## ASL, Argininosuccinate lyase in Bos taurus

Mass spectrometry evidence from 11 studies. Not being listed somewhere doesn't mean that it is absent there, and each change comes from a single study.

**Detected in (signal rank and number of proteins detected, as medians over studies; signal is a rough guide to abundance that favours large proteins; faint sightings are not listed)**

  liver; no. 66 of 720 (1 study)
  kidney; no. 200 of 5200 (1 study)
  submandibular gland; no. 440 of 3100 (1 study)
  vitreous humor; no. 620 of 1200 (1 study)
  MDBK cells; no. 1000 of 3100 (1 study)
  MDBK cells (Bos taurus with Caprine alphaherpesvirus 1); no. 1100 of 3100 (1 study)
  anterior pituitary; no. 1400 of 3800 (1 study)
  arcuate nucleus; no. 1700 of 4300 (1 study)
  blastocyst; no. 1200 of 2300 (1 study)

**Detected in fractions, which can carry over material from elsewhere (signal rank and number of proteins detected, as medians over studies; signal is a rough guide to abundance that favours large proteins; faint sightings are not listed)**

  fetal bovine serum, small extracellular vesicles; no. 220 of 800 (1 study)
  liver, membranes; no. 260 of 1000 (1 study)

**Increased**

  blastocyst vs 8-12 cell stage, in pools of 4 in vivo-developed embryos from Holstein donor cows: quantified only in blastocyst (n=4)
  heat inactivation after EV depletion vs no heat inactivation, in small extracellular vesicles isolated by ultracentrifugation from foetal bovine serum: 2× (n=3)
  heat inactivation after EV depletion vs heat inactivation before EV depletion, in small extracellular vesicles isolated by ultracentrifugation from foetal bovine serum: 2.6× (n=3)